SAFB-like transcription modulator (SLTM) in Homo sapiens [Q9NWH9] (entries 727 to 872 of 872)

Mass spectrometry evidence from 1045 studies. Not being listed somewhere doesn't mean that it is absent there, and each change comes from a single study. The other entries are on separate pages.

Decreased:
ONECUT2 induction with doxycycline vs uninduced — human NCI-H510 small cell lung cancer cells with doxycycline-inducible ONECUT2 — 1.8x (n=4)
day 21 neural stem cells vs day 0 iPSCs — 3D neural stem cell spheroids derived from human SBAD2 iPSCs by neural induction vs human SBAD2 induced pluripotent stem cells — 1.7x (n=5)
PC3 prostate cancer cells vs benign RWPE-1 cells, both in MEM — human PC3 prostate cancer cells vs human RWPE-1 benign prostate epithelial cells — 1.8x (n=3)
day 18 vs day 0 of neuronal induction, 2D culture — human ReNcell neural stem cells differentiated into neurons — 1.5x (n=2)
day 18 vs day 0 of neuronal induction, 3D culture — human ReNcell neural stem cells differentiated into neurons — 1.3x (n=2)
palbociclib alone (enlarged) vs palbociclib plus Torin1 for 6 days — human RPE1 cells arrested in G1 with palbociclib — 1.4x (n=3)
Semliki Forest virus infection vs mock — human THP-1 cells — 1.6x (n=4)
aging vs control — human WI-38 fibroblast cells — 1.9x

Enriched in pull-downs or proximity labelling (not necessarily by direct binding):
anti-PP4C vs IgG, control shRNA — immunoprecipitates from human 59M ovarian cancer cells — 2.2x (n=3)
anti-SND1 pull-down vs IgG, uninfected cells — co-immunoprecipitations from human A549-ACE2 cells — 4.7x (n=2)
anti-SND1 pull-down vs IgG, SARS-CoV-2 infected cells — co-immunoprecipitations from human A549-ACE2 cells — 3.5x (n=2)
FLAG-PLIN5(Δ461-463) pull-down vs FLAG-β-Gal pull-down — anti-FLAG pull-downs from human AC16 cardiomyocytes — 4.4x (n=3)
XIST RNA FISH+ labeling vs control — streptavidin pull-downs of biotinylated proteins from fixed human cultured cells — 3.4x (n=3)
SpCas9-Flag pull-down vs negative control pull-down — anti-FLAG pull-downs from human DU145 cells — 3.8x (n=3)
ADAR1 p110 wild-type bait vs GFP control bait, no interferon — tagged-bait pull-downs from human Flp-In T-REx 293 cells — quantified only in p110 WT untreated (n=3)
ADAR1 p110 wild-type bait vs GFP control bait, interferon treated — tagged-bait pull-downs from human Flp-In T-REx 293 cells — quantified only in p110 WT IFN (n=3)
ADAR1 p150 wild-type bait vs GFP control bait, interferon treated — tagged-bait pull-downs from human Flp-In T-REx 293 cells — quantified only in p150 WT IFN (n=3)
RNA1.2 sense probe vs antisense probe — lncRNA RAP-MS pull-downs from human foreskin fibroblasts lytically infected with HCMV Toledo — quantified only in RNA1.2 sense (n=2)
anti-ASPSCR1 IP vs control IgG IP — nuclear extracts of human FU-UR-1 renal cell carcinoma cells — 2.2x (n=2)
SRBD1-HA pull-down vs parental cells without HA tag — anti-HA pull-downs from formaldehyde-crosslinked human HAP1 cells — 2.5x (n=4)
DDX5 IP vs IgG IP, mock-infected — anti-DDX5 immunoprecipitates from human HCT116 cells — quantified only in Mock DDX5 (n=2)
DDX5 IP vs IgG IP, SINV-infected — anti-DDX5 immunoprecipitates from human HCT116 cells — quantified only in SINV DDX5 (n=3)
UTP4-GFP pull-down vs control — anti-GFP pull-downs from human HCT116 cells — 5.4x (n=3)
TSR1-GFP pull-down vs untagged control — anti-GFP pull-downs from human HCT116 cells — 2.2x (n=3)
RPN11-tag pull-down vs untagged wild-type control, both crosslinked — streptavidin pull-downs from human HCT116 cells — quantified only in RPN11 bait (n=2)
full-length RNPS1-TurboID vs NLS-TurboID control — streptavidin pull-downs of biotinylated proteins from human HEK293 Flp-In T-REx cells expressing FLAG-TurboID constructs — quantified only in RNPS1 full-length (n=4)
TurboID-FOXQ1 pull-down vs TurboID alone — streptavidin pull-downs from human HEK293T cells expressing TurboID, treated with biotin — 3.4x (n=4)
induced MC089-FLAG pull-down vs empty vector pull-down — anti-FLAG pull-downs from human HEK293T cells — 3.8x (n=4)
HBc-HA pull-down vs empty vector control pull-down — anti-HA pull-downs from human HepG2-NTCP cells transfected with empty vector or HA-tagged hepatitis B virus core protein — quantified only in HBc-HA (n=3)
HA-tagged IGF2BP2 pull-down vs empty-vector control pull-down, mock-infected — anti-HA pull-downs from human Huh7.5 hepatoma cells — quantified only in IGF2BP2 mock (n=5)
HA-tagged IGF2BP2 pull-down vs empty-vector control pull-down, Zika virus-infected — anti-HA pull-downs from human Huh7.5 hepatoma cells — quantified only in IGF2BP2 ZIKV (n=5)
anti-BAF155 pull-down vs rabbit IgG control — co-immunoprecipitations from nuclear fractions of human LNCaP-AR cells — quantified only in BAF155 LNCaP-AR (n=2)
ERα-Flag BAR without doxycycline vs with doxycycline (ERα-Flag silenced) — anti-Flag BAR pull-downs from human MCF7-Tet-Off cells with inducible ERα-Flag — 3.1x (n=3)
ERα BAR vs no-primary-antibody control — BAR pull-downs from human MCF7 cells — 5x (n=3)
anti-ER pull-down vs rabbit IgG, both DMSO-treated — RIME pull-downs from human MCF7 cells — 3.8x (n=4)
anti-ER pull-down vs rabbit IgG, both Nutlin-treated — RIME pull-downs from human MCF7 cells — 2.2x (n=4)
SRSF7-GFP pull-down vs GFP alone, both with DMSO-free untreated cells — anti-GFP pull-downs from human MDA-MB-231 cells expressing SRSF7-GFP vs anti-GFP pull-downs from human MDA-MB-231 cells expressing GFP — 13x (n=4)
EVI1 IP vs IgG IP, in 4x PLDLS cells — anti-EVI1 immunoprecipitates from nuclear lysates of human MUTZ3 cells vs IgG control immunoprecipitates from nuclear lysates of human MUTZ3 cells — quantified only in EVI1 IP PLDLS (n=3)
anti-SFPQ pull-down vs IgG pull-down, latent cells — pull-downs from human TREx-BCBL1-RTA B cell lymphoma cells latently infected with KSHV — 6.3x (n=2)
GFP-FAM111A wild type with doxycycline vs no doxycycline — GFP-Trap pull-downs from human U2OS cells with doxycycline-inducible GFP-FAM111 constructs — 2.3x (n=3)
XPC-GFP pull-down vs GFP-NLS pull-down, both UV-C irradiated — anti-GFP pull-downs from human U2OS (FRT) XPC-knockout cells expressing GFP-tagged proteins — 3.7x (n=4)
PARP1-GFP pull-down vs GFP alone, unirradiated — anti-GFP pull-downs from human U2OS (FRT) cells expressing GFP-tagged proteins — quantified only in PARP1 (n=4)
PARP1-GFP pull-down vs GFP alone, both UV-C irradiated — anti-GFP pull-downs from human U2OS (FRT) cells expressing GFP-tagged proteins — quantified only in PARP1, UV (n=4)
TurboID-TAp53β pull-down vs TurboID alone — streptavidin pull-downs from human U2OS Flp-In T-REx cells expressing TurboID fusions, induced with tetracycline for 24 h — 4.8x (n=3)
RPA70 pull-down vs IgG control — anti-RPA70 immunoprecipitates from FACS-sorted G1-phase human U-2 OS FUCCI cells vs anti-IgG control immunoprecipitates from FACS-sorted G1-phase human U-2 OS FUCCI cells — 12x (n=4)
ZNF436-TurboID pull-down vs GFP control pull-down, both with biotin — streptavidin pull-downs from human embryonic stem cell-derived ventricular cardiomyocytes — 2.2x (n=2)

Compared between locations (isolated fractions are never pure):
nucleus vs cytosol, resting cells — Homo sapiens CD4+ T cells — 9.6x higher (n=3)
nucleus vs cytoplasm in mock-infected cells — Homo sapiens cultured cells — 430x higher (n=4)
fibroblastic foci vs IPF alveoli — laser-capture microdissected formalin-fixed lung tissue from humans — 8.4x lower (n=12)
fibroblasts vs iPSCs — Homo sapiens — 1.9x lower (n=3)
foreskin fibroblasts vs H9 embryonic stem cells — Homo sapiens — 1.7x lower (n=3)
foreskin fibroblasts vs HS980 embryonic stem cells — Homo sapiens — 1.9x lower (n=3)
nuclear vs cytoplasmic fraction, mock-infected — Homo sapiens foreskin fibroblasts — 35x higher (n=3)
nuclear fraction vs cytoplasmic fraction — Homo sapiens HEK293F cells — 44x higher (n=4)
HepG2 cells vs PH5CH hepatocytes — Homo sapiens — 1.6x lower (n=3)
HUVECs vs iPSCs — Homo sapiens — 6.3x lower (n=3)
hiPS cells vs HEK293 cells, both carrying inducible KRAB-dCas9 — Homo sapiens — 1.9x higher (n=3)
KURAMOCHI vs NIHOVCAR3 cells — Homo sapiens — 1.5x lower (n=6)
nucleus vs whole cell input — human neural stem cells — 5.1x higher (n=4)
nucleus vs cytosol — human neural stem cells — 4.2x higher (n=4)
hSYN1::dTomato+ neurons vs SOX2::EGFP+ progenitors at day 40 — Homo sapiens — 1.3x higher (n=3)
stroma vs tumor epithelium — Homo sapiens — 2x higher (n=15)

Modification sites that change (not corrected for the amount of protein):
K1024 acetylation (Q9NWH9): KANSL2 knockout vs wild type — human JJN3 multiple myeloma cells — 1.5x higher (n=4)
K20 acetylation (Q9NWH9): MS-275 (3 µM, 24 h) vs untreated — human HAP1 cells — 1.3x lower (n=3)
K319 acetylation (Q9NWH9): HDAC3 knockout with catalytically inactive HDAC3 vs wild type — human HAP1 cells — 1.4x higher (n=3)
K356 acetylation (Q9NWH9): MS-275 (3 µM, 24 h) vs untreated — human HAP1 cells — 1.6x lower (n=3)
K509 acetylation (Q9NWH9): MS-275 (3 µM, 24 h) vs untreated — human HAP1 cells — 1.5x lower (n=3)
K803 acetylation (Q9NWH9): KANSL2 knockout vs wild type — human JJN3 multiple myeloma cells — 1.4x higher (n=4)
S1002 phosphorylation (Q9NWH9): Salmonella infection (30 min) vs uninfected — human HCT116 cells — 1.6x lower (n=3)
S1002 phosphorylation (Q9NWH9): activation for 6 h vs unstimulated — human Jurkat T cells — 5.3x higher (n=3)
S1002 phosphorylation (Q9NWH9): activation for 18 h vs unstimulated — human Jurkat T cells — 3.6x higher (n=3)
S1002 phosphorylation (Q9NWH9): DYRK1B-SFB overexpression (doxycycline, 36 h) vs DYRK1B control line — human RPE1 epithelial cells — 1.3x higher (n=2)
S1014 phosphorylation (Q9NWH9): Salmonella infection (30 min) vs uninfected — human HCT116 cells — 1.8x lower (n=3)
S1014 phosphorylation (Q9NWH9): differentiated adipocytes (solvent) vs preadipocytes — differentiated human SGBS adipocytes at day 12 vs human SGBS preadipocytes — quantified only in preadipocytes (n=4)
S1014 phosphorylation (Q9NWH9): 8 days vs 0 min of differentiation — human pluripotent stem cells differentiating into cerebral organoids — 1.4x higher (n=4)
S1019 phosphorylation (Q9NWH9): 30 min anti-IgM stimulation vs unstimulated, both with DMSO solvent — human BL-2 Burkitt lymphoma cells — 1.6x lower (n=2)
S1021 phosphorylation (Q9NWH9): vvDD-IL2 vaccinia virus infection vs mock — human PANC-1 pancreatic carcinoma cells — 2x lower (n=4)
S126 phosphorylation (Q9NWH9): hypoxia and glucose deprivation vs normoxia and glucose-replete — human 5637 bladder cancer cells — 1.7x higher (n=3)
S139 phosphorylation (Q9NWH9): vvDD-IL2 vaccinia virus infection vs mock — human PANC-1 pancreatic carcinoma cells — 1.6x higher (n=4)
S144 phosphorylation (Q9NWH9): MRTX1257 (24 h) vs DMSO — human MIA PaCa-2 pancreatic cancer cells — 1.4x higher (n=4)
S170 phosphorylation (Q9NWH9): vvDD-IL2 vaccinia virus infection vs mock — human PANC-1 pancreatic carcinoma cells — 1.7x higher (n=4)
S289 phosphorylation (Q9NWH9): 10% serum (10 min) vs untreated — human DLD-1 cells — 5.3x lower (n=4)
S289 phosphorylation (Q9NWH9): activation for 6 h vs unstimulated — human Jurkat T cells — 1.6x lower (n=3)
S289 phosphorylation (Q9NWH9): okadaic acid vs untreated — human retinal pigment epithelial cells — 1.4x lower (n=3)
S289 phosphorylation (Q9NWH9): DYRK1B-SFB overexpression (doxycycline, 36 h) vs DYRK1B control line — human RPE1 epithelial cells — 1.3x lower (n=2)
S289 phosphorylation (Q9NWH9): 2 µM rosiglitazone vs solvent control — differentiated human SGBS adipocytes at day 12 — 1.9x lower (n=4)
S289 phosphorylation (Q9NWH9): LB-100 (4 µM, 12 h) vs untreated — human SW-480 colorectal adenocarcinoma cells — 1.5x lower (n=4)
S294 phosphorylation (Q9NWH9): differentiated adipocytes (solvent) vs preadipocytes — differentiated human SGBS adipocytes at day 12 vs human SGBS preadipocytes — 3x lower (n=4)
S343 phosphorylation (Q9NWH9): vvDD-IL2 vaccinia virus infection vs mock — human PANC-1 pancreatic carcinoma cells — 1.4x higher (n=4)
S344 phosphorylation (Q9NWH9): MRTX1257 (24 h) vs DMSO — human NCI-H358 lung cancer cells — 1.3x higher (n=4)
S344 phosphorylation (Q9NWH9): cisplatin for 24 h vs untreated, V5-CT45 cells — human OVCAR5 ovarian cancer cells — 1.8x lower (n=4)
S344 phosphorylation (Q9NWH9): DYRK1A(WT)-SFB overexpression vs parental — human RPE-1 retinal pigment epithelial cells — 1.5x higher (n=4)
S344 phosphorylation (Q9NWH9): kinase-dead DYRK1A(K188R)-SFB vs wild-type DYRK1A-SFB overexpression — human RPE-1 retinal pigment epithelial cells — 1.6x lower (n=4)
S344 phosphorylation (Q9NWH9): MRTX1257 (72 h) vs DMSO — human SW837 colorectal cancer cells — 1.7x higher (n=4)
S371 phosphorylation (Q9NWH9): copanlisib (24 h) vs vehicle control (24 h) — human pancreatic ductal adenocarcinoma cells — 1.8x higher (n=3)
S378 phosphorylation (Q9NWH9): vvDD-IL2 vaccinia virus infection vs mock — human PANC-1 pancreatic carcinoma cells — 1.4x higher (n=4)
S421 phosphorylation (Q9NWH9): 30 min anti-IgM stimulation vs unstimulated, both with DMSO solvent — human BL-2 Burkitt lymphoma cells — 1.5x lower (n=2)
S498 phosphorylation (Q9NWH9): vvDD-IL2 vaccinia virus infection vs mock — human PANC-1 pancreatic carcinoma cells — 1.5x lower (n=4)
S539 phosphorylation (Q9NWH9): 8 days vs 0 min of differentiation — human pluripotent stem cells differentiating into cerebral organoids — 1.7x lower (n=4)
S543 phosphorylation (Q9NWH9): MRTX1257 (72 h) vs DMSO — human NCI-H358 lung cancer cells — 1.3x lower (n=4)
S550 phosphorylation (Q9NWH9): DYRK1B-SFB overexpression (doxycycline, 36 h) vs DYRK1B control line — human RPE1 epithelial cells — 1.3x higher (n=2)
S551 phosphorylation (Q9NWH9): activation for 15 min vs unstimulated — human Jurkat T cells — 3.6x higher (n=3)
S551 phosphorylation (Q9NWH9): activation for 6 h vs unstimulated — human Jurkat T cells — 5.5x higher (n=3)
S551 phosphorylation (Q9NWH9): overnight delay vs direct processing, both snap-frozen — mononuclear cells from acute myeloid leukemia patient blood, snap-frozen — 3.8x lower (n=2)
S551 phosphorylation (Q9NWH9): insulin (10 nM, 15 min) vs unstimulated — human SH-SY5Y neuroblastoma cells, serum-starved for 4 h — 1.6x lower (n=5)
S553 phosphorylation (Q9NWH9): SARS-CoV-2 infection (24 h) vs mock — human A549-ACE2 cells — 2x lower (n=3)
S553 phosphorylation (Q9NWH9): orthochromatic stage vs polychromatophilic stage — FACS-sorted erythroid cells from in vitro differentiation of human CD34+ hematopoietic stem and progenitor cells — 2.6x lower (n=4)
S553 phosphorylation (Q9NWH9): activation for 15 min vs unstimulated — human Jurkat T cells — 3.5x higher (n=3)
S553 phosphorylation (Q9NWH9): activation for 6 h vs unstimulated — human Jurkat T cells — 4.5x higher (n=3)
S553 phosphorylation (Q9NWH9): activation for 18 h vs unstimulated — human Jurkat T cells — 3.1x higher (n=3)
S553 phosphorylation (Q9NWH9): overnight delay vs direct processing, both snap-frozen — mononuclear cells from acute myeloid leukemia patient blood, snap-frozen — 4.2x lower (n=2)
S553 phosphorylation (Q9NWH9): cisplatin for 24 h vs untreated, V5-CT45 cells — human OVCAR5 ovarian cancer cells — 2.2x lower (n=4)
S553 phosphorylation (Q9NWH9): USP7 inhibitor (2 h) vs untreated — human retinal pigment epithelial cells — 1.3x lower (n=3)
S553 phosphorylation (Q9NWH9): USP7 inhibitor (4 h) vs untreated — human retinal pigment epithelial cells — 1.3x lower (n=2)
S553 phosphorylation (Q9NWH9): DYRK1A(WT)-SFB overexpression vs parental — human RPE-1 retinal pigment epithelial cells — 1.4x higher (n=4)
S553 phosphorylation (Q9NWH9): 2 µM rosiglitazone vs solvent control — differentiated human SGBS adipocytes at day 12 — 1.6x higher (n=4)
S553 phosphorylation (Q9NWH9): 10 µM L41 (72 h) vs untreated — human U251 glioblastoma cells — 1.7x lower (n=4)
S553 phosphorylation (Q9NWH9): 10 µM ALGERNON (72 h) vs untreated — human U251 glioblastoma cells — 1.6x lower (n=4)
S590 phosphorylation (Q9NWH9): USP7 inhibitor (4 h) vs untreated — human retinal pigment epithelial cells — 1.4x lower (n=2)
S789 phosphorylation (Q9NWH9): 10% serum (10 min) vs untreated — human HepG2 cells — 4.1x higher (n=4)
S789 phosphorylation (Q9NWH9): vvDD-IL2 vaccinia virus infection vs mock — human PANC-1 pancreatic carcinoma cells — 1.5x higher (n=4)
S800 phosphorylation (Q9NWH9): cisplatin for 24 h vs untreated, V5 control cells — human OVCAR5 ovarian cancer cells — 1.8x lower (n=4)
S815 phosphorylation (Q9NWH9): vvDD-IL2 vaccinia virus infection vs mock — human PANC-1 pancreatic carcinoma cells — 1.3x higher (n=4)
S824 phosphorylation (Q9NWH9): vvDD-IL2 vaccinia virus infection vs mock — human PANC-1 pancreatic carcinoma cells — 1.5x higher (n=4)
S890 phosphorylation (Q9NWH9): 30 min anti-IgM stimulation vs unstimulated, both with DMSO solvent — human BL-2 Burkitt lymphoma cells — 2.8x lower (n=2)
S909 phosphorylation (Q9NWH9): cisplatin for 24 h vs untreated, V5-CT45 cells — human OVCAR5 ovarian cancer cells — 2.2x higher (n=4)
S909 phosphorylation (Q9NWH9): vvDD-IL2 vaccinia virus infection vs mock — human PANC-1 pancreatic carcinoma cells — 1.5x higher (n=4)
S909 phosphorylation (Q9NWH9): okadaic acid vs untreated — human retinal pigment epithelial cells — 1.6x higher (n=3)
S909 phosphorylation (Q9NWH9): LY2874455 (100 nM) vs FGF1 (100 ng/ml) — human RMS559 rhabdomyosarcoma cells (FGFR4 V550L) — 3.5x lower (n=3)
S909 phosphorylation (Q9NWH9): DYRK1B-SFB overexpression (doxycycline, 36 h) vs DYRK1B control line — human RPE1 epithelial cells — 1.6x higher (n=2)
S909 phosphorylation (Q9NWH9): MRTX1257 (72 h) vs DMSO — human SW837 colorectal cancer cells — 1.3x lower (n=4)
S912 phosphorylation (Q9NWH9): MRTX1257 (72 h) vs DMSO — human NCI-H358 lung cancer cells — 1.4x lower (n=4)
S912 phosphorylation (Q9NWH9): cisplatin for 24 h vs untreated, V5-CT45 cells — human OVCAR5 ovarian cancer cells — 1.8x higher (n=4)
S912 phosphorylation (Q9NWH9): okadaic acid vs untreated — human retinal pigment epithelial cells — 1.5x higher (n=3)
S944 phosphorylation (Q9NWH9): 10% serum (10 min) vs untreated — human HaCaT cells — 12x lower (n=4)
S944 phosphorylation (Q9NWH9): cisplatin for 24 h vs untreated, V5-CT45 cells — human OVCAR5 ovarian cancer cells — 2.2x lower (n=4)
S944 phosphorylation (Q9NWH9): DYRK1B-SFB overexpression (doxycycline, 36 h) vs DYRK1B control line — human RPE1 epithelial cells — 1.6x lower (n=2)
S999 phosphorylation (Q9NWH9): DYRK1B-SFB overexpression (doxycycline, 36 h) vs DYRK1B control line — human RPE1 epithelial cells — 1.7x higher (n=2)
T69 phosphorylation (Q9NWH9): 4 days vs 0 min of differentiation — human pluripotent stem cells differentiating into cerebral organoids — 1.5x lower (n=4)
T69 phosphorylation (Q9NWH9): 8 days vs 0 min of differentiation — human pluripotent stem cells differentiating into cerebral organoids — 1.6x lower (n=4)
T74 phosphorylation (Q9NWH9): 30 min anti-IgM stimulation vs unstimulated, both with DMSO solvent — human BL-2 Burkitt lymphoma cells — 2.8x lower (n=2)
T74 phosphorylation (Q9NWH9): 4 days vs 0 min of differentiation — human pluripotent stem cells differentiating into cerebral organoids — 1.6x lower (n=4)
T74 phosphorylation (Q9NWH9): 8 days vs 0 min of differentiation — human pluripotent stem cells differentiating into cerebral organoids — 1.8x lower (n=4)
T881 phosphorylation (Q9NWH9): vvDD-IL2 vaccinia virus infection vs mock — human PANC-1 pancreatic carcinoma cells — 2.1x higher (n=4)
Y297 phosphotyrosine (Q9NWH9): BTK L528W vs wild-type BTK, both DMSO-treated — human TMD8 lymphoma cells expressing BTK — 1.7x higher (n=2)
Y297 phosphotyrosine (Q9NWH9): pirtobrutinib vs DMSO in wild-type BTK cells — human TMD8 lymphoma cells expressing BTK — 1.6x higher (n=2)